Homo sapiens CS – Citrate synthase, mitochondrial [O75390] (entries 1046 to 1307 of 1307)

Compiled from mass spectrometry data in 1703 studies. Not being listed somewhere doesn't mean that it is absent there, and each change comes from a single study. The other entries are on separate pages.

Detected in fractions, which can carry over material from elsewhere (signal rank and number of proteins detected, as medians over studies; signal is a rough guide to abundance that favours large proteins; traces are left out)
- platelets, secretome  rank 370 of 1900 (1 study)
- fibroblasts, nucleus (Homo sapiens with Murine respirovirus)  rank 700 of 6600 (1 study)
- brain microvascular endothelial cells, extracellular vesicles  rank 470 of 2900 (1 study)
- Jurkat cells, nucleus  rank 380 of 1900 (1 study)
- H1299 cells, nuclear inclusions  rank 500 of 3300 (1 study)
- RKO cells, culture medium  rank 410 of 2200 (1 study)
- trophectoderm stem cells, cell surface  rank 280 of 1000 (1 study)
- fetal cortex cerebroids, soluble ECM fraction  rank 470 of 2800 (1 study)
- hippocampus, RIPA buffer extract  rank 570 of 4200 (1 study)
- MIA PaCa-2 cells, membranes  rank 420 of 2300 (1 study)
- brain, sarkosyl-insoluble fraction  rank 440 of 2500 (1 study)
- iPSC-derived astrocytes, culture medium  rank 510 of 3100 (1 study)
- pancreatic cancer cell lines, cell surface  rank 540 of 3600 (1 study)
- OMM2.5 cells, extracellular vesicles  rank 370 of 1600 (1 study)
- HEK293T cells, microsomes  rank 760 of 6400 (1 study)
- SH-SY5Y cells, cell surface  rank 460 of 2300 (1 study)
- cingulate gyrus, sarkosyl-insoluble fraction  rank 320 of 1100 (1 study)
- HCC4018 cells, culture medium  rank 370 of 1500 (1 study)
- lung adenocarcinoma cell lines, membranes  rank 450 of 2200 (1 study)
- LoVo cells, extracellular vesicles  rank 430 of 2000 (1 study)
- AMO-1 cells, cell surface  rank 550 of 3300 (3 studies, 300 to 750)
- HL-60 cells, nucleus  rank 420 of 1900 (1 study)
- nasal epithelial cells, mucus  rank 610 of 4000 (1 study)
- NGP cells, plasma membrane  rank 730 of 5500 (1 study)
- HEK293T cells, culture medium  rank 390 of 1600 (1 study)
- cerebral cortex, microvessels  rank 780 of 6100 (1 study)
- 16HBE14o- cells, microvesicles (Homo sapiens with Mycobacteroides abscessus)  rank 680 of 4500 (1 study)
- DiFi cells, extracellular nanoparticles  rank 370 of 1300 (1 study)
- SW480 cells, culture medium  rank 620 of 3700 (2 studies, 600 to 640)
- MDA-MB-231 cells, culture medium  rank 500 of 2300 (2 studies, 300 to 700)
- RPMI 8226 cells, cell surface  rank 560 of 2900 (2 studies, 480 to 640)
- SH-SY5Y cells, plasma membrane  rank 710 of 4600 (1 study)
- MHCC97L cells, extracellular vesicles  rank 400 of 1500 (1 study)
- appendix, lysosome-enriched fraction  rank 500 of 2100 (1 study)
- KE-37 cells, centrosomes  rank 600 of 3000 (1 study)
- AC16 cells, extracellular vesicles  rank 500 of 2000 (1 study)
- HIPEC cells, extracellular vesicles  rank 530 of 2200 (1 study)
- MDS-L cells, nucleus  rank 550 of 2400 (1 study)
- RPE1 cells, DNA-protein cross-links  rank 530 of 2200 (1 study)
- SH-SY5Y cells, extracellular neuromelanin-like granules  rank 490 of 1900 (1 study)
- naive pluripotent stem cells, chromatin  rank 870 of 5600 (1 study)
- KM12L4a cells, culture medium  rank 610 of 2700 (1 study)
- KG-1a cells, SMA-resistant membranes  rank 620 of 2700 (1 study)
- retinal pigment epithelium, mitochondria-enriched fraction  rank 780 of 4100 (1 study)
- HS-5 cells, culture medium  rank 540 of 1900 (1 study)
- L363 cells, cell surface  rank 680 of 3000 (1 study)
- virions (Human betaherpesvirus 5 with Homo sapiens)  rank 590 of 2300 (2 studies, 460 to 730)
- Jurkat cells, extracellular vesicles  rank 800 of 4100 (2 studies, 690 to 910)
- LoVo cells, culture medium  rank 580 of 2100 (1 study)
- SK-N-AS cells, plasma membrane  rank 840 of 4400 (1 study)
- HEK293T cells, extracellular vesicles  rank 590 of 2100 (2 studies)
- ASC52telo cells, extracellular vesicles  rank 780 of 3700 (1 study)
- MEG-01 cells, secretome  rank 620 of 2300 (1 study)
- lung cancer cell lines, culture medium  rank 830 of 4100 (1 study)
- iPSC-derived motor neurons, synaptosomes  rank 740 of 3300 (1 study)
- U937 cells, culture medium  rank 590 of 2100 (1 study)
- RS4;11 cells, cell surface  rank 670 of 2600 (1 study)
- N/TERT keratinocytes, cell surface  rank 700 of 2800 (1 study)
- pancreatic cancer cell lines, culture medium  rank 850 of 4100 (1 study)
- LS1034 cells, culture medium  rank 1000 of 5700 (1 study)
- HBEC34-KT cells, culture medium  rank 1000 of 5000 (1 study)
- HCT116 cells, membranes  rank 780 of 3100 (2 studies, 540 to 1000)
- PNT2 cells, membranes  rank 780 of 3000 (1 study)
- HEK293 cells, polysome fractions 9-10  rank 770 of 2900 (1 study)
- colorectal cancer cell lines, culture medium  rank 930 of 4100 (1 study)
- cancer-associated fibroblasts, culture medium  rank 940 of 4100 (1 study)
- IMR-90 cells, insoluble fraction  rank 1300 of 7300 (1 study)
- NB-EBC1 cells, plasma membrane  rank 1100 of 5000 (1 study)
- colorectal cancer organoids, culture medium  rank 1000 of 3700 (1 study)
- NBL-S cells, plasma membrane  rank 1200 of 4800 (1 study)
- KBM-7 cells, chromatin  rank 960 of 3200 (1 study)
- neuroblastoma xenograft, plasma membrane  rank 1200 of 4500 (1 study)
- MDA-MB-231 cells, cytosol  rank 1200 of 4200 (1 study)

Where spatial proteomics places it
- mitochondrion  U2OS cells, Flp-In 293 cells, MRC-5 cells, fibroblasts, HFFF2 cells, liver, HEK293 cells, SGBS adipocytes, THP-1 cells, iNeurons, iPSC-CMs, CFBE41o- cells, A549 cells

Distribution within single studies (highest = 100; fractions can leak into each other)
- SK-BR-3 cells 100, LCC2 cells 81, MCF7 cells 77, HCC1187 cells 72, down to HCC1937 cells 54
- T47D cells 100, HCC1419 cells 81, HCC1143 cells 81, MDA-MB-157 cells 73, down to BT-20 cells 52
- RKO cells 100, HT-29 cells 78, induced pluripotent stem cells 52
- HL-60 cells 100, SET-2 cells 64, SIG-M5 cells 64, ME-1 cells 63, down to KG-1a cells 20
- SK-MEL-1 cells 100, SK-MEL-3 cells 64, SH-4 cells 53, RPMI-7951 cells 47, down to G-361 cells 37
- spinal cord 100, cerebellar white matter 70, medial ganglionic eminence 69, cerebral cortex 67, down to dorsal subventricular zone 37
- SK-BR-3 cells membranes 100, Caco-2 cells membranes 79, PNT2 cells membranes 33
- HUVEC 100, iPSC-derived endothelial cells 65, induced pluripotent stem cells 39
- fractions of trophectoderm stem cells: nanovesicles 100, whole 46, extracellular vesicles 15
- adipocytes 100, white adipose tissue 39, stromal vascular fraction 25
- HuH-1 cells 100, HepG2 cells 81, Hep3B cells 70, HLE cells 68, down to SNU-182 cells 41
- K562 cells 100, MCF7 cells 100, Jurkat cells 82, SK-MEL-2 cells 73, down to LPS141 cells 45
- SW1990 cells 100, HPAC cells 65, Panc 10.05 cells 62, AsPC-1 cells 55, down to MIA PaCa-2 cells 29
- HuH-1 cells 100, HepG2 cells 81, PH5CH-LTm cells 80, PH5CM-LTb1 cells 78, down to SNU-182 cells 41
- PANC-1 cells 100, PANC-1 and stellate cell co-culture 85, pancreatic stellate cells 46
- OVSAHO cells 100, CaOV3 cells 63, KURAMOCHI cells 48, SK-OV-3 cells 42, down to A2780 cells 24
- bone marrow reticulocytes 100
- fractions of neural stem cells: cytosol 100, whole 89, nucleus 31
- MCF10A cells 100, BT-549 cells 54, MDA-MB-231 cells 35
- fractions of HEK293T cells: whole 100, microsomes 31, REEP5-positive ER membrane vesicles 25
- fractions of HEK293T cells: whole 100, SEC61b-positive ER membrane vesicles 48, microsomes 37
- fractions of MDA-MB-231 cells: motile vesicles 100, large extracellular vesicles 40, blebbisomes 34, small extracellular vesicles 7

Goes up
- 22Rv1 prostate cancer cells vs benign RWPE-1 cells, both in MEM, in human 22Rv1 prostate cancer cells vs human RWPE-1 benign prostate epithelial cells: 1.6-fold (n=3)
- adrenocortical tumour vs normal adrenal tissue, in adrenal gland tissue from children: 1.5-fold (n=32)
- day 120 vs day 0 of differentiation, in human cerebral organoids derived from stem cells: 1.3-fold (n=4)
- cortical organoids (IDMA medium) vs undifferentiated iPSCs, in 10-week cortical organoids differentiated from human induced pluripotent stem cells vs human induced pluripotent stem cells (UCLiOO017-A-1 line): 5.5-fold (n=3)
- cortical organoids (BrainPhys medium) vs undifferentiated iPSCs, in 10-week cortical organoids differentiated from human induced pluripotent stem cells vs human induced pluripotent stem cells (UCLiOO017-A-1 line): 6.6-fold (n=3)
- STM METTL3 inhibitor vs DMSO, in cultured human cells: 1.4-fold (n=4)
- rosiglitazone vs solvent control, in adipocytes differentiated in culture from stromal vascular fraction cells of human subcutaneous adipose tissue: 12-fold (n=7)
- 3D bioreactor vs 2D plate culture, exomeres, in conditioned medium of human DiFi colorectal cancer cells: 2.9-fold (n=3)
- 3D bioreactor vs 2D plate culture, supermeres, in conditioned medium of human DiFi colorectal cancer cells: 3.2-fold (n=3)
- invasive carcinoma vs FOXJ1-negative epithelium, in laser-microdissected epithelial cells from human fallopian tube lesions and high-grade serous carcinoma: 1.6-fold (n=6)
- CSC-enriched spheroids in serum-free 3D culture vs adherent parental cells in serum-containing medium, in human HCT116 colorectal cancer cells: 1.9-fold (n=3)
- MG132 vs DMSO in cysteine-free medium, in human HEK293T cells: 2.5-fold (n=4)
- HCMV infection (72 h) vs mock, in ZAP knockout cells, in human HFF-1 foreskin fibroblasts: 1.6-fold (n=4)
- vaccinia virus infection (18 h) vs mock, in human HFFF-TERT fibroblasts, cell-surface glycoprotein enrichment: 1.6-fold (n=2)
- venetoclax-azacitidine resistant subline vs parental, in human HL-60 acute myeloid leukemia cells: 1.5-fold (n=4)
- narciclasine (24 h) vs DMSO, in human HMC3 microglial cells: 1.7-fold (n=3)
- Torin2 (24 h) vs DMSO, in human HMC3 microglial cells: 1.6-fold (n=3)
- replicative senescent vs proliferative, in NP-40-insoluble fraction of human IMR90 lung fibroblasts: 2.7-fold (n=4)
- replicative senescent vs proliferative, both ATP-supplemented, in NP-40-insoluble fraction of human IMR90 lung fibroblasts: 2.1-fold (n=4)
- Ngn2-induced neurons (18 days) vs hiPSCs, in human hiPSC-derived Ngn2-induced neurons vs human hiPSCs: 2.4-fold (n=2)
- day 8 vs day 0 of neuronal differentiation, in H9 human embryonic stem cells differentiating into induced neurons by NGN2 induction: 1.4-fold (n=2)
- day 10 vs day 0 of neuronal differentiation, in H9 human embryonic stem cells differentiating into induced neurons by NGN2 induction: 1.6-fold (n=2)
- day 12 vs day 0 of neuronal differentiation, in H9 human embryonic stem cells differentiating into induced neurons by NGN2 induction: 1.5-fold (n=2)
- 9 days of differentiation vs undifferentiated iPSCs, in human iPSC-derived NGN2-induced glial-free excitatory neurons (igNeurons) differentiated from iPSCs: 2.2-fold (n=3)
- day 40 neurons vs undifferentiated iPSCs, in human iPSC-derived NGN2-induced glial-free excitatory neurons (igNeurons) differentiated from iPSCs: 5.7-fold (n=3)
- day 7 of neuronal induction vs undifferentiated iPSCs, in human iPSC-derived cells carrying doxycycline-inducible NGN2, cultured feeder-free: 1.7-fold (n=3)
- day 14 of neuronal induction vs undifferentiated iPSCs, in human iPSC-derived cells carrying doxycycline-inducible NGN2, cultured feeder-free: 2-fold (n=3)
- aneurysm tissue without thrombus vs control aorta, in infrarenal abdominal aorta tissue from human adults: 1.8-fold (n=5)
- JC polyomavirus infection (day 21) vs mock infection, in small extracellular vesicles from the supernatant of human iPSC-derived astrocytes: 2.3-fold (n=4)
- JC polyomavirus infection (day 28) vs mock infection, in small extracellular vesicles from the supernatant of human iPSC-derived astrocytes: 2.6-fold (n=4)
- day 60 vs day 5 of maturation, wild type, in human iPSC-derived cardiomyocytes: 10-fold (n=3)
- day 60 vs day 5 of maturation, cTnC D65A mutant, in human iPSC-derived cardiomyocytes: 6.2-fold (n=3)
- iPSC-derived endothelial cells (day 21) vs undifferentiated iPSCs, in human iPSC-derived endothelial cells vs human induced pluripotent stem cells: 1.7-fold (n=3)
- day 17 of differentiation vs day 0, in human induced pluripotent stem cells differentiated into keratinocytes in culture: 1.7-fold (n=5)
- day 7 of neuronal differentiation vs undifferentiated iPSCs, in human KOLF2.1J iPSCs differentiated into neurons in culture: 1.5-fold (n=5)
- day 10 of neuronal differentiation vs undifferentiated iPSCs, in human KOLF2.1J iPSCs differentiated into neurons in culture: 2.1-fold (n=5)
- day 14 of neuronal differentiation vs undifferentiated iPSCs, in human KOLF2.1J iPSCs differentiated into neurons in culture: 2.1-fold (n=5)
- day 21 of neuronal differentiation vs undifferentiated iPSCs, in human KOLF2.1J iPSCs differentiated into neurons in culture: 2.3-fold (n=5)
- day 28 of neuronal differentiation vs undifferentiated iPSCs, in human KOLF2.1J iPSCs differentiated into neurons in culture: 2.3-fold (n=5)
- day 5 vs day 0 of doxycycline-induced NGN3 differentiation, in human NGN3-inducible iPSC-derived neurons (NGN3m line) differentiated in culture: 2.7-fold (n=3)
- day 5 vs day 3 of doxycycline-induced NGN3 differentiation, in human NGN3-inducible iPSC-derived neurons (NGN3m line) differentiated in culture: 1.7-fold (n=3)
- day 7 of differentiation vs day 0 iPSCs, in human Ff-I01 iPSCs differentiated into hepatocyte-like cells in 2D culture: 1.5-fold (n=3)
- day 11 of differentiation vs day 0 iPSCs, in human Ff-I01 iPSCs differentiated into hepatocyte-like cells in 2D culture: 1.4-fold (n=3)
- day 13 of differentiation vs day 0 iPSCs, in human Ff-I01 iPSCs differentiated into hepatocyte-like cells in 2D culture: 1.9-fold (n=3)
- day 17 of differentiation vs day 0 iPSCs, in human Ff-I01 iPSCs differentiated into hepatocyte-like cells in 2D culture: 3.4-fold (n=2)
- day 21 of differentiation vs day 0 iPSCs, in human Ff-I01 iPSCs differentiated into hepatocyte-like cells in 2D culture: 2.5-fold (n=3)
- PMA vs untreated, in SNORD127-inactivated cells, in human K562 cells with SNORD127 gene inactivated: 1.5-fold (n=3)
- chromophobe renal cell carcinoma tumour vs adjacent healthy kidney tissue, in adjacent non-tumour kidney tissue from patients with chromophobe renal cell carcinoma: 2.1-fold (n=10)
- LNCaP prostate cancer cells vs benign RWPE-1 cells, both in MEM, in human LNCaP prostate cancer cells vs human RWPE-1 benign prostate epithelial cells: 1.7-fold (n=3)
- palbociclib (7 days) vs DMSO, serum-free medium for the last 24 h, in human MDA-MB-231 breast cancer cells: 1.4-fold (n=3)
- palbociclib (7 days) vs DMSO, in serum-free culture medium of human MDA-MB-231 breast cancer cells: 1.6-fold (n=3)
- radioresistant vs parental (radiosensitive), in human MDA-MB-231 triple-negative breast cancer cells: 1.5-fold (n=3)
- day 59 duct-like organoids vs day 13 pancreatic progenitors, in pancreatic cells differentiated in vitro from human embryonic stem cell line HUES8: 1.6-fold (n=3)
- day 18 vs day 0 of neuronal induction, 3D culture, in human ReNcell neural stem cells differentiated into neurons: 1.3-fold (n=2)
- FT671 vs DMSO, undifferentiated, in human SH-SY5Y neuroblastoma cells: 1.5-fold (n=3)
- long-term endurance training vs untrained, in women, in vastus lateralis skeletal muscle of adult women: 1.4-fold (n=8)
- FB23-2 (8 µM, 24 h) vs DMSO, in patient-derived SU-DIPGXIII diffuse midline glioma cells: 1.9-fold (n=3)
- oxaliplatin vs untreated, both with OGT knockdown, in human SW620 colorectal cancer cells: 1.9-fold (n=3)
- SW620 vs SW480 cells, in human SW620 colorectal adenocarcinoma cells vs human SW480 colorectal adenocarcinoma cells: 1.3-fold (n=3)
- Semliki Forest virus infection vs mock, in human THP-1 cells: 1.8-fold (n=4)
- MVA infection (12 h) vs mock-infected (12 h), in PMA-differentiated human THP-1 macrophages: 1.3-fold (n=2)
- MVA infection with cytosine arabinoside (12 h) vs mock-infected (12 h), in PMA-differentiated human THP-1 macrophages: 1.3-fold (n=2)
- PMA-differentiated M0 macrophages vs undifferentiated THP-1 monocytes, in PMA-differentiated human THP-1 macrophages vs human THP-1 cells: 1.7-fold (n=3)
- H2O2 (60 min) vs untreated, in chromatin fraction of human U2OS cells: 1.8-fold (n=4)
- TBXT-inhibiting DARPin D4 vs control DARPin E3_5, both with non-targeting sgRNA, in human UM-Chor1 chordoma cells expressing Cas9: 1.5-fold (n=3)
- reconditioning with whole blood vs decellularized, in tissue-engineered human veins: 3-fold (n=15)

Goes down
- term vs second trimester gestation, in extracellular vesicles isolated from human amniotic fluid: 1.6-fold (n=6)
- ulcerative colitis affected area vs control, in ascending colon biopsies from pediatric patients: 1.5-fold (n=30)
- EBV infection (4 days) vs uninfected, in primary B cells isolated from human peripheral blood and cultured: 1.4-fold (n=3)
- EBV infection (7 days) vs uninfected, in primary B cells isolated from human peripheral blood and cultured: 1.7-fold (n=3)
- EBV infection (14 days) vs uninfected, in primary B cells isolated from human peripheral blood and cultured: 1.6-fold (n=3)
- EBV infection (28 days) vs uninfected, in primary B cells isolated from human peripheral blood and cultured: 1.6-fold (n=3)
- 7 days storage vs immediate processing, citrate tube, in large extracellular vesicles isolated from blood plasma of healthy adults: 14-fold (n=3)
- BT-549 triple-negative breast cancer cells vs non-tumorigenic MCF-10A cells, in human BT-549 breast cancer cells vs human MCF-10A breast epithelial cells: 1.8-fold (n=9)
- 3D culture vs 2D culture, in human C3A hepatocellular carcinoma cells: 1.5-fold (n=3)
- hESC-macrophage engraftment vs no macrophages, day 3, in engineered cardiac microtissues from human embryonic stem cell-derived cardiomyocytes and fibroblasts: 1.7-fold (n=7)
- MRPS31 knockout vs wild type, in human HEK293 cells: 1.7-fold (n=4)
- HNF4A DNA-binding domain deletion vs wild type, at day 16, in immature hepatocytes (day 16 of differentiation) derived from human embryonic stem cells: 1.6-fold (n=4)
- miR-940 overexpression vs control pre-miR transfection, in human HT-1080 fibrosarcoma cells: 1.6-fold (n=4)
- 25 µM mitragynine (24 h) vs DMSO vehicle, in human HT-29 colorectal adenocarcinoma cells: 2.1-fold (n=5)
- 50 µM mitragynine (24 h) vs DMSO vehicle, in human HT-29 colorectal adenocarcinoma cells: 2.4-fold (n=5)
- differentiation day 3 (72 h) vs proliferating myoblasts (day -1), in immortalized human KM155C25 skeletal muscle satellite cells: 1.3-fold (n=3)
- differentiation day 4 (96 h) vs proliferating myoblasts (day -1), in immortalized human KM155C25 skeletal muscle satellite cells: 1.6-fold (n=3)
- CL1-5 cell line vs CL1-0 cell line, in membrane proteins from human lung adenocarcinoma cell lines: 1.8-fold (n=3)
- TR-57 (150 nM, 48 h) vs DMSO vehicle, in human MDA-MB-231 triple-negative breast cancer cells: 2.2-fold (n=11)
- MDA-MB-231 triple-negative breast cancer cells vs non-tumorigenic MCF-10A cells, in human MDA-MB-231 breast cancer cells vs human MCF-10A breast epithelial cells: 2.8-fold (n=9)
- 100 nM crenolanib vs DMSO control, in extracellular vesicles secreted by human MOLM-14 acute myeloid leukemia cells: 1.5-fold (n=3)
- 10 nM crenolanib plus 50 nM HPI-1 vs DMSO control, in extracellular vesicles secreted by human MOLM-14 acute myeloid leukemia cells: 1.4-fold (n=3)
- periprosthetic joint infection vs non-infectious arthroplasty failure, in sonicate fluid from arthroplasty components removed at revision surgery from people: 2-fold (n=24)
- TNF plus cycloheximide (24 h) vs before treatment, in culture supernatant of human THP-1 cells: 5.3-fold (n=4)
- severe obesity vs non-obese controls, in visceral abdominal adipose tissue of adults: 1.8-fold (n=16)
- GRASP55 knockout vs wild type, in secreted proteins in culture medium of human WI-26 fibroblasts: 1.5-fold (n=4)

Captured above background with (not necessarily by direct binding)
- calnexin-HA pull-down vs untagged-cell pull-down, mock-infected, in anti-HA pull-downs of ER-enriched post-mitochondrial fractions from human A549 cells: 5.4-fold (n=6)
- PHB2-BirA*-Flag pull-down vs BirA*-Flag alone, in streptavidin pull-downs from human cultured cells expressing BirA*-Flag fusions: 12-fold (n=3)
- HUWE1 pull-down vs IgG control, parental cells, in immunoprecipitates from parental human HCT116 cells: quantified only in Parental HUWE1 IP (n=3)
- HUWE1 pull-down vs IgG control, HUWE1-WT cells, in immunoprecipitates from human HCT116 cells with the wild-type HUWE1 cysteine re-introduced at the endogenous locus: quantified only in WT HUWE1 IP (n=3)
- TOM20-miniTurbo BioID vs CPT1A-miniTurbo BioID control, in streptavidin pull-downs of biotinylated proteins from human HCT116 cells expressing endogenous miniTurbo fusions: 3.3-fold (n=2)
- ubiquitin bait vs empty beads, in affinity enrichments from human HEK293 cell extracts: 30-fold (n=3)
- pS65-ubiquitin bait vs empty beads, in affinity enrichments from human HEK293 cell extracts: 25-fold (n=3)
- non-hydrolyzable pS65-ubiquitin bait vs empty beads, in affinity enrichments from human HEK293 cell extracts: 37-fold (n=3)
- FAME immunoprecipitation vs negative control immunoprecipitation, in immunoprecipitates from human HEK293 cells expressing mouse FAME: 9.1-fold (n=6)
- EHMT2-BirA*Flag pull-down vs BirA*Flag alone, in streptavidin pull-downs from human HEK293 cells: 8.4-fold (n=3)
- MTS-APEX2 labelling pull-down vs negative control, in streptavidin pull-downs of biotin-labelled proteins from human HEK293 cells expressing mitochondrial matrix-targeted APEX2: 18-fold (n=3)
- alkyne probe ABP816 pull-down vs DMSO, in streptavidin pull-downs of probe-labelled HEK293 cell lysate: 2.4-fold (n=3)
- K57A-Rlig1 pull-down vs bead control, unstressed cells, in pull-downs with recombinant K57A-Rlig1 from lysates of human HEK293 Rlig1-knockout cells vs pull-downs with beads alone from lysates of human HEK293 Rlig1-knockout cells: 5.8-fold (n=3)
- K57A-Rlig1 pull-down vs bead control, menadione-treated cells, in pull-downs with recombinant K57A-Rlig1 from lysates of human HEK293 Rlig1-knockout cells vs pull-downs with beads alone from lysates of human HEK293 Rlig1-knockout cells: 2.8-fold (n=3)
- anti-SSBP1 antibody vs control IgG, in antibody-guided proximity-labeling pull-downs from human HEK293T cells: 5.9-fold (n=3)
- Ap3A photoaffinity probe with UV vs beads only, in streptavidin pull-downs from human HEK293T cell lysate: quantified only in Ap3A probe (n=3)
- ubiquitin pull-down vs empty beads, in Strep-Tactin pull-downs from human HEK293T cell lysate: 14-fold (n=3)
- Strep-tagged ubiquitin pull-down vs empty beads, in Strep-Tactin pull-downs from human HEK293T whole cell extract: 9.2-fold (n=3)
- GPER1-APEX2 proximity labelling vs APEX2-NES control, in streptavidin pull-downs of biotinylated proteins from human HEK293T cells transiently expressing APEX2 fusion proteins: 2.8-fold (n=3)
- GPER1-APEX2 with estradiol vs APEX2-NES control, in streptavidin pull-downs of biotinylated proteins from human HEK293T cells transiently expressing APEX2 fusion proteins: 2.8-fold (n=3)
- FLAG-USP19 pull-down vs FLAG-MXRA8 pull-down, in anti-FLAG pull-downs from human HEK293T cells: 14-fold (n=4)
- SunTag-tagged PFN1 C71G vs untagged PFN1 C71G, in streptavidin pull-downs from methanol-fixed human HEK293T cells expressing profilin 1 variants, labelled in trans with antibody-APEX2: 2.6-fold (n=3)
- MCP-MLLx3-HSF1 pull-down vs unfused MCP pull-down, in anti-FLAG pull-downs from human HEK293T cells expressing dCas9 and a CXCR4-targeting gRNA: quantified only in MLLx3-HSF1 (n=4)
- VPS72 antibody IP vs GFP antibody IP, in native mononucleosome chromatin immunoprecipitates from human HEK293T cells: 5.7-fold (n=2)
- ER-tag anti-HA IP vs control-tag IP, in human HEK293T cells expressing EMC3-mScarlet epitope-tag constructs: quantified only in ER IP (n=3)
- NUDT5-3xFlag pull-down vs untagged control pull-down, in anti-FLAG pull-downs from human HEK293T cells: 28-fold (n=3, technical repeats)
- NUDT5 Y74F-3xFlag pull-down vs untagged control pull-down, in anti-FLAG pull-downs from human HEK293T cells: 20-fold (n=3, technical repeats)
- AFG3L2-His pull-down vs cells without His-tagged bait, in anti-His pull-downs from human HEK293T Flp-In T-REx cells after DSP cross-linking and digitonin lysis: 2.3-fold (n=4)
- IRE1β-FLAG pull-down vs control without transgene, in anti-FLAG pull-downs from human LS174T colon epithelial cells: quantified only in IRE1β-FLAG (n=3)
- TLR7 probe vs IgG control, in streptavidin pull-downs of cell-surface proximity-labelled human MEL562 melanoma cells: 17-fold (n=3)
- surface biotinylation pull-down vs non-biotinylated control, in KMT2A-rearranged B-cell precursor acute lymphoblastic leukemia patient-derived xenograft cells isolated from spleens of NSG mice: quantified only in Biotinylated (n=11)

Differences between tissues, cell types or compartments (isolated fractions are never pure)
- late vs early endosomes, infected without amphotericin B, in Homo sapiens A549 cells: 1.8-fold higher (n=3)
- primary adipocytes vs stromal vascular fraction, in Homo sapiens: 3.6-fold higher (n=7)
- density fraction 4 (endo-lysosomal-enriched EVs) vs fraction 1 (plasma membrane-enriched EVs), in extracellular vesicles isolated by density gradient from postmortem brain tissue of individuals with Alzheimer's disease: 1.6-fold lower (n=8)
- density fraction 7 (mitochondria-enriched EVs) vs fraction 4 (endo-lysosomal-enriched EVs), in extracellular vesicles isolated by density gradient from postmortem brain tissue of individuals with Alzheimer's disease: 3.8-fold higher (n=8)
- density fraction 8 vs fraction 1, in extracellular vesicles isolated by density gradient from postmortem brain tissue of individuals with Alzheimer's disease: 8.6-fold higher (n=5)
- membrane/organelle fraction vs cytosol, resting cells, in Homo sapiens CD4+ T cells: 3.9-fold higher (n=3)
- artery vs adjacent parenchyma, non-demented control, in Homo sapiens: 2.4-fold lower (n=4)
- nucleus vs cytoplasm in mock-infected cells, in Homo sapiens cultured cells: 5.7-fold lower (n=4)
- cultured fibroblasts vs cultured keratinocytes, in Homo sapiens: 1.9-fold lower (n=5)
- exomeres vs extracellular vesicle pellet, 3D culture, in conditioned medium of human DiFi colorectal cancer cells: 2.7-fold higher (n=3)
- supermeres vs extracellular vesicle pellet, 3D culture, in conditioned medium of human DiFi colorectal cancer cells: 2.6-fold higher (n=3)
- nuclear vs cytoplasmic fraction, mock-infected, in Homo sapiens foreskin fibroblasts: 14-fold lower (n=3)
- tumor cell regions vs cancer-associated fibroblast regions, in Homo sapiens: 2-fold higher (n=3)
- nuclear fraction vs cytoplasmic fraction, in Homo sapiens HEK293F cells: 13-fold lower (n=4)
- microsomes vs cell lysate, in human HEK293T cells expressing cleavable epitope-tagged REEP5: 3.3-fold lower (n=3)
- microsomes vs cell lysate, in human HEK293T cells expressing cleavable epitope-tagged SEC61b: 2.7-fold lower (n=3)
- HT-29 cells vs iPSCs, in Homo sapiens: 1.5-fold higher (n=3)
- HUVECs vs iPSCs, in Homo sapiens: 2.5-fold higher (n=3)
- neurites vs somata, wild-type ZNF804A, in Homo sapiens iPSC-derived cortical neurons: 2.4-fold lower (n=5)
- 30,000 g pellet vs 10,000 g pellet, in extracellular vesicles from conditioned medium of human Jurkat cells: 3.4-fold lower (n=3)
- 100,000 g pellet vs 10,000 g pellet, in extracellular vesicles from conditioned medium of human Jurkat cells: 6.5-fold lower (n=3)
- KURAMOCHI vs OVSAHO cells, in Homo sapiens: 2.1-fold lower (n=6)
- KURAMOCHI vs NIHOVCAR3 cells, in Homo sapiens: 1.6-fold higher (n=6)
- blood vessels vs alveoli, in laser-microdissected formalin-fixed paraffin-embedded lung sections from people with idiopathic pulmonary fibrosis: 1.7-fold lower (n=3)
- MoVes vs small EVs, in extracellular vesicles from human MDA-MB-231 breast cancer cells: 15-fold higher (n=3)
- nucleus vs whole cell input, in human neural stem cells: 2.9-fold lower (n=4)
- nucleus vs cytosol, in human neural stem cells: 3.2-fold lower (n=4)
- hSYN1::dTomato+ neurons vs SOX2::EGFP+ progenitors at day 60, in Homo sapiens: 1.4-fold higher (n=3)
- hSYN1::dTomato+ neurons vs SOX2::EGFP+ progenitors at day 90, in Homo sapiens: 1.6-fold higher (n=3)
- hSYN1::dTomato+ neurons vs SOX2::EGFP+ progenitors at day 120, in Homo sapiens: 1.3-fold higher (n=3)
- stroma vs tumor epithelium, in Homo sapiens: 1.7-fold lower (n=15)
- PC3 vs 22RV1 cells, both vehicle controls in full medium, in Homo sapiens: 1.8-fold lower (n=2)
- RKO cells vs iPSCs, in Homo sapiens: 1.9-fold higher (n=3)
- subacromial bursa vs supraspinatus tendon, in Homo sapiens: 2.1-fold higher (n=7)
- small extracellular vesicles vs cell lysate, in human SW480 colorectal cancer cells: 37-fold lower (n=3)
- large extracellular vesicles vs cell lysate, in human SW480 colorectal cancer cells: 55-fold lower (n=3)
- small membrane-bound remnants vs cell lysate, in human SW480 colorectal cancer cells: 9.3-fold lower (n=3)
- small extracellular vesicles vs cell lysate, in human SW620 colorectal cancer cells: 15-fold lower (n=3)
- large extracellular vesicles vs cell lysate, in human SW620 colorectal cancer cells: 13-fold lower (n=3)
- small membrane-bound remnants vs cell lysate, in human SW620 colorectal cancer cells: 2.4-fold lower (n=3)
- extracellular vesicles vs whole cell lysate, in Homo sapiens trophectoderm stem cells: 2.7-fold lower (n=6)
- white matter vs cortex in control brain, in laser-microdissected formalin-fixed post-mortem human brain tissue: 2.2-fold lower (n=3)

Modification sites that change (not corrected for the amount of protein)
- K215 acetylation (O75390): HDAC3 knockout with catalytically inactive HDAC3 vs wild type, in human HAP1 cells: 1.6-fold lower (n=3)